== Peroxisomal membrane fraction versus post-nuclear supernatant in Hansenula polymorpha ==

Hansenula polymorpha (Ogataea) peroxisomes were enriched from a post-nuclear supernatant on a sucrose gradient, and their membranes were washed with alkaline sodium carbonate to remove soluble and peripheral proteins. The membrane pellet was compared with the starting post-nuclear supernatant, so proteins higher in the membrane fraction are candidates for integral membrane proteins of peroxisomes or of co-purifying membranes.

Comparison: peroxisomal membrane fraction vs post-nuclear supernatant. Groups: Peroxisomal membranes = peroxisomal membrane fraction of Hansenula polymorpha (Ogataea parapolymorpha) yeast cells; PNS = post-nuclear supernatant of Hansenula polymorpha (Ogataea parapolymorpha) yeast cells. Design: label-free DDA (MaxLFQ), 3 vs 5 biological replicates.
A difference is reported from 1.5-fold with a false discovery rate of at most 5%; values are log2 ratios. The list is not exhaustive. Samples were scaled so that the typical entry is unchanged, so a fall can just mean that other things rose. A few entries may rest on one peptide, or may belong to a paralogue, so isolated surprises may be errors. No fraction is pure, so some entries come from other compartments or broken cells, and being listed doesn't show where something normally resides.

Of 177 proteins compared, 67 were higher and 47 lower in “Peroxisomal membranes” than in “PNS”.

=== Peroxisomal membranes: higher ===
• HPODL_00265 V-type proton ATPase subunit a; +6.2, 3/3 agree, q=0.0001
• HPODL_01109 Cation-transporting ATPase; +5.8, 3/3 agree, q=0.0002
• HPODL_00599 Endoplasmic reticulum transmembrane protein; +5.8, 3/3 agree, q=2e-05
• HPODL_01736 SAP domain-containing protein; +4.8, 3/3 agree, q=3e-05
• HPODL_00794 Dolichyl-phosphate-mannose--protein mannosyltransferase; +4.6, 3/3 agree, q=3e-05
• HPODL_04052 Transporter, ABC superfamily (Breast cancer resistance protein); +4.5, 2/2 agree, q=0.0002
• HPODL_03838 Outer spore wall assembly protein SHE10; +4.1, 3/3 agree, q=0.0002
• HPODL_03439 Glycerol-3-phosphate O-acyltransferase 1; +4.1, 3/3 agree, q=0.0002
• HPODL_03619 NADPH--cytochrome P450 reductase; +4.0, 3/3 agree, q=0.0007
• HPODL_04483 Glycerol-3-phosphate/dihydroxyacetone phosphate dual substrate-specific sn-1 acyltransferase; +4.0, 3/3 agree, q=5e-05
• HPODL_03235 Endoplasmic reticulum vesicle protein 25; +4.0, 3/3 agree, q=2e-05
• HPODL_00523 Peptide hydrolase; +3.8, 3/3 agree, q=0.0005
• HPODL_04510 Mannan polymerase complexes subunit MNN9; +3.7, 3/3 agree, q=0.0002
• HPODL_01130 Myo-inositol transporter; +3.7, 3/3 agree, q=6e-05
• HPODL_00949 U3 snoRNP protein involved in maturation of pre-18S rRNA; +3.7, 3/3 agree, q=3e-05
• HPODL_04567 Endosomal P24B protein; +3.6, 3/3 agree, q=7e-05
• HPODL_02958 Coiled-coil domain-containing protein 47; +3.6, 3/3 agree, q=0.0001
• HPODL_03351 Serine palmitoyltransferase 2; +3.6, 3/3 agree, q=6e-05
• HPODL_05352 Very-long-chain 3-oxoacyl-CoA reductase; +3.6, 3/3 agree, q=9e-05
• HPODL_03221 Glucose signaling factor 2; +3.6, 3/3 agree, q=0.0003
• HPODL_03320 Protein transport protein SEC61 subunit alpha; +3.4, 3/3 agree, q=0.0001
• HPODL_03379 Bud-specific protein with a potential role in membrane trafficking; +3.4, 3/3 agree, q=0.0002
• HPODL_02672 Functions in the SND pathway PHO88; +3.3, 3/3 agree, q=9e-05
• HPODL_01437 1,3-beta-D-glucan-UDP glucosyltransferase; +3.2, 3/3 agree, q=5e-05
• HPODL_02989 Peroxisomal-coenzyme A synthetase; +3.1, 3/3 agree, q=0.0002
• HPODL_00058 Phosphatidyl-N-methylethanolamine N-methyltransferase; +3.0, 3/3 agree, q=0.0001
• HPODL_03366 High-affinity glucose transporter SNF3; +3.0, 3/3 agree, q=0.001
• HPODL_02303 Dolichyl-phosphate-mannose--protein mannosyltransferase; +2.9, 3/3 agree, q=0.004
• HPODL_04278 Conserved hypothetical membrane protein; +2.8, 2/2 agree, q=0.0006
• HPODL_01617 Peroxisome assembly protein 12; +2.8, 2/2 agree, q=0.0004
• HPODL_05211 MFS-type drug efflux transporter P55; +2.8, 3/3 agree, q=0.01
• HPODL_04245 Subunit of the Ssh1 translocon complex; +2.7, 3/3 agree, q=0.0002
• HPODL_04241 Peroxisomal membrane protein PEX11; +2.7, 3/3 agree, q=0.0003
• HPODL_04752 Uncharacterized protein; +2.6, 3/3 agree, q=0.003
• HPODL_03487 Plasma membrane ATPase; +2.6, 3/3 agree, q=0.0003
• HPODL_00315 Multifunctional enzyme of the peroxisomal fatty acid beta-oxidation pathway; +2.6, 3/3 agree, q=0.005
• HPODL_03341 Aa_trans domain-containing protein; +2.6, 3/3 agree, q=0.001
• HPODL_04737 Guanine nucleotide-exchange factor SEC12; +2.6, 2/2 agree, q=0.003
• HPODL_02936 sphingolipid C(9)-methyltransferase; +2.6, 3/3 agree, q=0.0003
• HPODL_04593 Vacuolar protein 8; +2.6, 3/3 agree, q=0.01
• HPODL_04594 Lon protease homolog 2, peroxisomal; +2.6, 2/2 agree, q=0.003
• HPODL_03156 Serine palmitoyltransferase 1; +2.5, 3/3 agree, q=0.0003
• HPODL_04665 Peroxisomal membrane protein PEX8; +2.4, 2/2 agree, q=0.008
• HPODL_03910 NADH-cytochrome b5 reductase; +2.4, 3/3 agree, q=0.002
• HPODL_02049 FPP:FPP farnesyltransferase; +2.3, 3/3 agree, q=0.0008
• HPODL_05157 Protein YOP1; +2.3, 3/3 agree, q=0.001
• HPODL_04143 Essential subunit of Sec63 complex (Sec63p, Sec62p, Sec66p and Sec72p); +2.3, 2/2 agree, q=0.002
• HPODL_00354 Histone H2A; +2.2, 3/3 agree, q=0.001
• HPODL_00811 Sphingosine-1-phosphate lyase; +2.2, 3/3 agree, q=0.004
• HPODL_02542 D-ribose-5-phosphate ketol-isomerase; +2.0, 3/3 agree, q=0.008
• HPODL_04833 Putative secreted protein; +1.9, 3/3 agree, q=0.008
• HPODL_03187 Triosephosphate isomerase; +1.5, 3/3 agree, q=0.01
• HPODL_02610 Cytochrome c1, heme protein, mitochondrial; +1.4, 3/3 agree, q=0.03
• HPODL_01784 MFS sugar transporter; +1.4, 3/3 agree, q=0.02
• HPODL_02661 F-type H+-transporting ATPase subunit f; +1.4, 3/3 agree, q=0.03
• cox1 Cytochrome c oxidase subunit 1; +1.4, 3/3 agree, q=0.01
• HPODL_03618 Peroxin-3; +1.3, 3/3 agree, q=0.02
• HPODL_03301 Accumulation of dyads protein 2; +1.3, 3/3 agree, q=0.02
• HPODL_00753 MICOS complex subunit MIC10; +1.3, 3/3 agree, q=0.03
• HPODL_02333 Histone-glutamine methyltransferase; +1.2, 3/3 agree, q=0.03
• HPODL_01510 Mitochondrial import receptor subunit TOM40; +1.1, 3/3 agree, q=0.03
• HPODL_01263 Uncharacterized protein; +1.1, 2/2 agree, q=0.04
• HPODL_01267 Dolichyl-phosphate-mannose--protein mannosyltransferase; +1.1, 3/3 agree, q=0.03
• HPODL_01807 CAAX prenyl protease; +1.1, 3/3 agree, q=0.04

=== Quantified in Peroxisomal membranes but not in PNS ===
• HPODL_01397 Enoyl reductase that catalyzes the last step in each cycle of very long chain fatty acid elongation; 3/3 replicates
• HPODL_04369 Autophagy-related protein 37; 3/3 replicates
• HPODL_03163 GPI ethanolamine phosphate transferase 1; 3/3 replicates

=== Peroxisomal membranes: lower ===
• HPODL_01819 Aspartate aminotransferase; -8.2, 3/3 agree, q=2e-06
• HPODL_00293 Potassium-activated aldehyde dehydrogenase, mitochondrial; -5.9, 3/3 agree, q=3e-05
• GPD Glyceraldehyde-3-phosphate dehydrogenase; -5.9, 3/3 agree, q=0.0001
• HPODL_00710 Malate dehydrogenase; -5.8, 2/2 agree, q=5e-05
• HPODL_02554 S-(hydroxymethyl)glutathione dehydrogenase; -5.7, 3/3 agree, q=9e-05
• HPODL_01806 ATP2, ATP synthase subunit beta; -4.8, 3/3 agree, q=0.0003
• HPODL_02202 Heat shock protein SSB1; -4.7, 2/2 agree, q=9e-05
• HPODL_03677 ATP-dependent RNA helicase eIF4A; -4.6, 3/3 agree, q=0.0004
• HPODL_02577 ATP1, ATP synthase subunit alpha; -4.5, 3/3 agree, q=0.0002
• HPODL_02219 Sphingolipid long chain base-responsive protein LSP1; -4.2, 2/2 agree, q=3e-05
• HPODL_02817 Protein BMH2; -4.1, 2/2 agree, q=0.0001
• HPODL_02713 Acetyl-coenzyme A synthetase; -4.0, 3/3 agree, q=0.0001
• HPODL_00752 60S ribosomal protein L2; -3.3, 2/2 agree, q=0.0002
• HPODL_00252 40S ribosomal protein S5; -3.2, 2/2 agree, q=0.001
• HPODL_04291 40S ribosomal protein S16; -3.2, 2/2 agree, q=0.0001
• HPODL_03666 Alcohol dehydrogenase 2; -3.2, 3/3 agree, q=0.0006
• HPODL_02193 Heat shock protein 70 2; -3.1, 3/3 agree, q=0.03
• HPODL_03886 Alcohol oxidase; -3.1, 3/3 agree, q=0.005
• HPODL_00310 40S ribosomal protein S20; -2.9, 2/2 agree, q=0.0004
• HPODL_01524 60S ribosomal protein L9-B; -2.9, 3/3 agree, q=0.0002
• HPODL_01265 40S ribosomal protein S4; -2.8, 2/2 agree, q=0.0009
• HPODL_02907 Mitochondrial import receptor subunit TOM70; -2.8, 2/2 agree, q=0.006
• HPODL_02007 Transaldolase; -2.8, 3/3 agree, q=0.002
• HPODL_04626 Catalase; -2.7, 3/3 agree, q=0.001
• RPS0 40S ribosomal protein S0; -2.6, 2/2 agree, q=0.001
• HPODL_02001 Endoplasmic reticulum chaperone BiP; -2.5, 2/2 agree, q=0.002
• HPODL_00596 60S ribosomal protein L31; -2.4, 2/2 agree, q=0.001
• HPODL_03482 60S ribosomal protein L4-B; -2.2, 3/3 agree, q=0.008
• RPS1 40S ribosomal protein S1; -2.1, 2/2 agree, q=0.005
• ADK1 Adenylate kinase; -2.1, 3/3 agree, q=0.0005
• HPODL_00256 Mitochondrial external NADH dehydrogenase, a type II NAD(P)H:quinone oxidoreductase; -1.9, 3/3 agree, q=0.05
• HPODL_02008 Transaldolase; -1.8, 3/3 agree, q=0.005
• ACT Actin; -1.8, 3/3 agree, q=0.005
• HPODL_00492 40S ribosomal protein S6; -1.7, 3/3 agree, q=0.01
• HPODL_02923 40S ribosomal protein S3; -1.5, 3/3 agree, q=0.004
• HPODL_02032 Dihydrolipoyllysine-residue succinyltransferase; -1.5, 2/2 agree, q=0.02
• HPODL_00790 60S ribosomal protein L32; -1.4, 2/2 agree, q=0.02
• HPODL_01435 Ribosomal protein L15; -1.4, 3/3 agree, q=0.03
• HPODL_03932 60S ribosomal protein L28; -1.4, 3/3 agree, q=0.007
• HPODL_05028 40S ribosomal protein S2; -1.4, 3/3 agree, q=0.008
• HPODL_00277 60S ribosomal protein L10; -1.3, 3/3 agree, q=0.02
• HPODL_03940 Glutathione peroxidase; -1.3, 3/3 agree, q=0.005
• HPODL_01051 40S ribosomal protein S11-A; -1.3, 3/3 agree, q=0.01
• HPODL_04944 60S ribosomal protein L3; -1.2, 3/3 agree, q=0.03
• HPODL_04370 60S ribosomal protein L12-A; -1.2, 3/3 agree, q=0.01
• HPODL_02805 40S ribosomal protein S9-B; -1.0, 3/3 agree, q=0.03
• HPODL_03855 40S ribosomal protein S8; -0.9, 3/3 agree, q=0.04

The proteins enriched in the membrane fraction are mainly integral membrane proteins of several organelles: V-type ATPase subunit a, ER proteins such as Sec61 alpha and Erv25, and plasma membrane transporters. This shows that the fraction also carries vacuolar, ER and plasma membrane material besides peroxisomes. Soluble cytosolic enzymes, ribosomal proteins and mitochondrial matrix proteins are depleted, as are the peroxisomal matrix enzymes alcohol oxidase and catalase, which the carbonate wash is expected to strip.